# At1g63300 (Myosin heavy chain-related protein) in Arabidopsis thaliana

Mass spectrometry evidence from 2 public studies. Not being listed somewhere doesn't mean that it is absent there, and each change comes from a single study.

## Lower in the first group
carbon starvation vs control with carbon, in atg5 knockout — Arabidopsis thaliana plants — 1.7-fold (n=4)

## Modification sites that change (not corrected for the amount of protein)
K159 ubiquitination (K-ε-GG) (AT1G63300): dexamethasone (10 µM, 6 h, VND7 induction) vs mock, in VND7-VP16-GR line — 10-day-old Arabidopsis thaliana seedlings — quantified only in VND7 DEX (n=4)
K462 ubiquitination (K-ε-GG) (AT1G63300): dexamethasone (10 µM, 6 h, VND7 induction) vs mock, in VND7-VP16-GR line — 10-day-old Arabidopsis thaliana seedlings — quantified only in VND7 DEX (n=4)
K53 ubiquitination (K-ε-GG) (AT1G63300): dexamethasone (10 µM, 6 h, VND7 induction) vs mock, in VND7-VP16-GR line — 10-day-old Arabidopsis thaliana seedlings — quantified only in VND7 DEX (n=4)
K690 ubiquitination (K-ε-GG) (AT1G63300): dexamethasone (10 µM, 6 h, VND7 induction) vs mock, in VND7-VP16-GR line — 10-day-old Arabidopsis thaliana seedlings — quantified only in VND7 DEX (n=4)